# Peroxidase (prx29) in Oryza sativa

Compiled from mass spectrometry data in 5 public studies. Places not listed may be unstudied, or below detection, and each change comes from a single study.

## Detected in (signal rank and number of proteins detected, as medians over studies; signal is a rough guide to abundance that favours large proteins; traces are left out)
• leaf [no. 430 of 6200 (3 studies, 250 to 2500)]
• seedling [no. 1200 of 4200 (1 study)]
• shoot [no. 2100 of 4300 (1 study)]
• shoot (Oryza sativa with Rhizoctonia solani) [no. 2300 of 4300 (1 study)]